## TIA1 cytotoxic granule-associated RNA binding protein-like 1 (TIAL1) in Equus caballus

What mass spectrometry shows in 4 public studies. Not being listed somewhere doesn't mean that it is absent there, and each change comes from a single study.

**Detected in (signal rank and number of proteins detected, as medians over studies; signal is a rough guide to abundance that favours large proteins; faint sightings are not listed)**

- deep digital flexor tendon	#1700 of 3900 (1 study)
- common digital extensor tendon	#1700 of 3800 (1 study)
- superficial digital flexor tendon	#1900 of 4600 (1 study)
- endometrium	#1300 of 2000 (1 study)
- left ventricle	#2000 of 3600 (2 studies, 1700 to 2300)
- right ventricle	#2500 of 4600 (1 study)
- right atrium	#2300 of 3900 (2 studies, 2100 to 2600)
- left atrium	#2300 of 3800 (2 studies, 2100 to 2500)